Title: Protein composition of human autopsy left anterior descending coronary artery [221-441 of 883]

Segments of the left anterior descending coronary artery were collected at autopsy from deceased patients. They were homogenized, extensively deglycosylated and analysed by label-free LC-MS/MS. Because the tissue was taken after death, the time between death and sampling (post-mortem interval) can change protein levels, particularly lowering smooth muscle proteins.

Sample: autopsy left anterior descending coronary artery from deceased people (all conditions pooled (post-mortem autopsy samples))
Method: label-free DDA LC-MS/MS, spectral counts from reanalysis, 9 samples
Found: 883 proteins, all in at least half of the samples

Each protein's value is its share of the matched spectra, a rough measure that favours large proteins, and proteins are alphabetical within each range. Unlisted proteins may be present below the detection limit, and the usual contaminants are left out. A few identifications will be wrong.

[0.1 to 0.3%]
symbol	protein
C1QB	Complement C1q subcomponent subunit B
CA2	Carbonic anhydrase 2
CSRP2	Cysteine and glycine-rich protein 2
DLST	Dihydrolipoyllysine-residue succinyltransferase component of 2-oxoglutarate dehydrogenase complex, mitochondrial
EIF5A	Eukaryotic translation initiation factor 5A-1
FABP1	Fatty acid-binding protein, liver
FABP3	Fatty acid-binding protein, heart
MYLK	Myosin light chain kinase, smooth muscle
NUCB1	Nucleobindin-1
ORM2	Alpha-1-acid glycoprotein 2
PPIB	Peptidyl-prolyl cis-trans isomerase B
RPL3	Large ribosomal subunit protein uL3
RPS16	Small ribosomal subunit protein uS9
SEPTIN11	Septin-11

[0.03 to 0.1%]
gene	protein_name
ACADM	Medium-chain specific acyl-CoA dehydrogenase, mitochondrial
ACAT1	Acetyl-CoA acetyltransferase, mitochondrial
ADIRF	Adipogenesis regulatory factor
AGRN	Agrin
AK2	Adenylate kinase 2, mitochondrial
AKR1C3	Aldo-keto reductase family 1 member C3
ALDH1A1	Aldehyde dehydrogenase 1A1
ALDH1B1	Aldehyde dehydrogenase X, mitochondrial
ALDH2	Aldehyde dehydrogenase, mitochondrial
ALDOC	Fructose-bisphosphate aldolase C
ANXA11	Annexin A11
ANXA4	Annexin A4
AOC3	Amine oxidase [copper-containing] 3
APCS	Serum amyloid P-component
APOA2	Apolipoprotein A-II
APOC3	Apolipoprotein C-III
ARHGDIA	Rho GDP-dissociation inhibitor 1
ARHGDIB	Rho GDP-dissociation inhibitor 2
ASPN	Asporin
ATP5F1C	ATP synthase F(1) complex subunit gamma, mitochondrial
ATP5PD	ATP synthase peripheral stalk subunit d, mitochondrial
ATP5PO	ATP synthase peripheral stalk subunit OSCP, mitochondrial
BASP1	Brain acid soluble protein 1
C1R	Complement C1r subcomponent
C1S	Complement C1s subcomponent
C4BPA	C4b-binding protein alpha chain
C6	Complement component C6
CALU	Calumenin
CAPG	Macrophage-capping protein
CAPZA1	F-actin-capping protein subunit alpha-1
CAST	Calpastatin
CAVIN2	Caveolae-associated protein 2
CBR1	Carbonyl reductase [NADPH] 1
CCT6A	T-complex protein 1 subunit zeta
CFD	Complement factor D
CFHR1	Complement factor H-related protein 1
CFL2	Cofilin-2
CHMP4B	Charged multivesicular body protein 4b
CILP	Cartilage intermediate layer protein 1
CKM	Creatine kinase M-type
CMPK1	UMP-CMP kinase
CNN3	Calponin-3
COL8A1	Collagen alpha-1(VIII) chain
CORO1C	Coronin-1C
COX5A	Cytochrome c oxidase subunit 5A, mitochondrial
COX5B	Cytochrome c oxidase subunit 5B, mitochondrial
CRIP2	Cysteine-rich protein 2
CSTB	Cystatin-B
CTSB	Cathepsin B
DAG1	Dystroglycan 1
DCTN2	Dynactin subunit 2
DDAH2	Putative hydrolase DDAH2
DDT	D-dopachrome decarboxylase
DLD	Dihydrolipoyl dehydrogenase, mitochondrial
DYNLRB1	Dynein light chain roadblock-type 1
ECH1	Delta(3,5)-Delta(2,4)-dienoyl-CoA isomerase, mitochondrial
EEF1B2	Elongation factor 1-beta
EEF1D	Elongation factor 1-delta
EEF2	Elongation factor 2
ELN	Elastin
ENO2	Gamma-enolase
ERP29	Endoplasmic reticulum resident protein 29
ETFA	Electron transfer flavoprotein subunit alpha, mitochondrial
ETFB	Electron transfer flavoprotein subunit beta
F9	Coagulation factor IX
FABP5	Fatty acid-binding protein 5
FBLIM1	Filamin-binding LIM protein 1
FLNB	Filamin-B
FSCN1	Fascin
FTH1	Ferritin heavy chain
FTL	Ferritin light chain
GDI2	Rab GDP dissociation inhibitor beta
GLO1	Lactoylglutathione lyase
GLUD1	Glutamate dehydrogenase 1, mitochondrial
GNB2	Guanine nucleotide-binding protein G(I)/G(S)/G(T) subunit beta-2
GSTP1	Glutathione S-transferase P
H1-0	Histone H1.0
H2AC4	Histone H2A type 1-B/E
HADH	Hydroxyacyl-coenzyme A dehydrogenase, mitochondrial
HAPLN1	Hyaluronan and proteoglycan link protein 1
HDGF	Hepatoma-derived growth factor
HEBP2	Heme-binding protein 2
HINT1	Adenosine 5'-monophosphoramidase HINT1
HMGB1	High mobility group protein B1
HNRNPA1	Heterogeneous nuclear ribonucleoprotein A1
HNRNPA3	Heterogeneous nuclear ribonucleoprotein A3
HNRNPC	Heterogeneous nuclear ribonucleoproteins C1/C2
HNRNPD	Heterogeneous nuclear ribonucleoprotein D0
HNRNPK	Heterogeneous nuclear ribonucleoprotein K
HNRNPU	Heterogeneous nuclear ribonucleoprotein U
HP1BP3	Heterochromatin protein 1-binding protein 3
HSP90AB1	Heat shock protein HSP 90-beta
HSPE1	10 kDa heat shock protein, mitochondrial
HYOU1	Hypoxia up-regulated protein 1
IGFBP7	Insulin-like growth factor-binding protein 7
IGHG2	Immunoglobulin heavy constant gamma 2
ITGB1	Integrin beta-1
ITIH1	Inter-alpha-trypsin inhibitor heavy chain H1
KRT8	Keratin, type II cytoskeletal 8
LAMA2	Laminin subunit alpha-2
LAMB1	Laminin subunit beta-1
LASP1	LIM and SH3 domain protein 1
LDHA	L-lactate dehydrogenase A chain
LGALS3	Galectin-3
LMCD1	LIM and cysteine-rich domains protein 1
LMNB1	Lamin-B1
LRG1	Leucine-rich alpha-2-glycoprotein
LTBP4	Latent-transforming growth factor beta-binding protein 4
LTF	Lactotransferrin
LYZ	Lysozyme C
MAP1B	Microtubule-associated protein 1B
MARCKS	Myristoylated alanine-rich C-kinase substrate
MCAM	Cell surface glycoprotein MUC18
MECP2	Methyl-CpG-binding protein 2
MFAP4	Microfibril-associated glycoprotein 4
MGP	Matrix Gla protein
MVP	Major vault protein
MYH7	Myosin-7
MYL12A	Myosin regulatory light chain 12A
MYL3	Myosin light chain 3
MYO1C	Unconventional myosin-Ic
NAP1L1	Nucleosome assembly protein 1-like 1
NEXN	Nexilin
NME2	Nucleoside diphosphate kinase B
NONO	Non-POU domain-containing octamer-binding protein
NUCB2	Nucleobindin-2
P0DOX2	Immunoglobulin alpha-2 heavy chain
P0DOX8	Immunoglobulin lambda-1 light chain
PALLD	Palladin
PCMT1	Protein-L-isoaspartate(D-aspartate) O-methyltransferase
PDHA1	Pyruvate dehydrogenase E1 component subunit alpha, somatic form, mitochondrial
PDIA6	Protein disulfide-isomerase A6
PDLIM1	PDZ and LIM domain protein 1
PDLIM3	PDZ and LIM domain protein 3
PDLIM7	PDZ and LIM domain protein 7
PGAM1	Phosphoglycerate mutase 1
PHB1	Prohibitin 1
PPA1	Inorganic pyrophosphatase
PRDX6	Peroxiredoxin-6
PRKAR1A	cAMP-dependent protein kinase type I-alpha regulatory subunit
PSAP	Prosaposin
PSMC3	26S proteasome regulatory subunit 6A
RBP4	Retinol-binding protein 4
RCN1	Reticulocalbin-1
RNASE4	Ribonuclease 4
RPL10	Large ribosomal subunit protein uL16
RPL17	Large ribosomal subunit protein uL22
RPL23A	Large ribosomal subunit protein uL23
RPL27	Large ribosomal subunit protein eL27
RPL4	Large ribosomal subunit protein uL4
RPL5	Large ribosomal subunit protein uL18
RPL6	Large ribosomal subunit protein eL6
RPL7A	Large ribosomal subunit protein eL8
RPL8	Large ribosomal subunit protein uL2
RPL9	Large ribosomal subunit protein uL6
RPLP2	Large ribosomal subunit protein P2
RPS12	Small ribosomal subunit protein eS12
RPS13	Small ribosomal subunit protein uS15
RPS14	Small ribosomal subunit protein uS11
RPS17	Small ribosomal subunit protein eS17
RPS18	Small ribosomal subunit protein uS13
RPS19	Small ribosomal subunit protein eS19
RPS20	Small ribosomal subunit protein uS10
RPS3	Small ribosomal subunit protein uS3
RPS3A	Small ribosomal subunit protein eS1
RPS6	Small ribosomal subunit protein eS6
RPS7	Small ribosomal subunit protein eS7
RPS8	Small ribosomal subunit protein eS8
RRAS	Ras-related protein R-Ras
RRBP1	Ribosome-binding protein 1
RSU1	Ras suppressor protein 1
S100A10	Protein S100-A10
S100A11	Protein S100-A11
S100A9	Protein S100-A9
SBDS	Ribosome maturation protein SBDS
SDHA	Succinate dehydrogenase [ubiquinone] flavoprotein subunit, mitochondrial
SELENBP1	Methanethiol oxidase
SELENOM	Selenoprotein M
SERPINB6	Serpin B6
SERPINF1	Pigment epithelium-derived factor
SERPINF2	Alpha-2-antiplasmin
SERPING1	Plasma protease C1 inhibitor
SET	Protein SET
SFPQ	Splicing factor, proline- and glutamine-rich
SH3BGRL	Adapter SH3BGRL
SMTN	Smoothelin
SNCA	Alpha-synuclein
SOD1	Superoxide dismutase [Cu-Zn]
SOD2	Superoxide dismutase [Mn], mitochondrial
SPARCL1	SPARC-like protein 1
SSBP1	Single-stranded DNA-binding protein, mitochondrial
ST13P5	Putative protein FAM10A5
SYNCRIP	Heterogeneous nuclear ribonucleoprotein Q
SYNM	Synemin
SYNPO2	Synaptopodin-2
TGFB1I1	Transforming growth factor beta-1-induced transcript 1 protein
TMSB4X	Thymosin beta-4
TPSB2	Tryptase beta-2
TUBB4B	Tubulin beta-4B chain
TUFM	Elongation factor Tu, mitochondrial
TXNDC5	Thioredoxin domain-containing protein 5
UBA52	Ubiquitin-ribosomal protein eL40 fusion protein
UQCRB	Cytochrome b-c1 complex subunit 7
VASP	Vasodilator-stimulated phosphoprotein
VDAC1	Non-selective voltage-gated ion channel VDAC1
VWA1	von Willebrand factor A domain-containing protein 1
YWHAG	14-3-3 protein gamma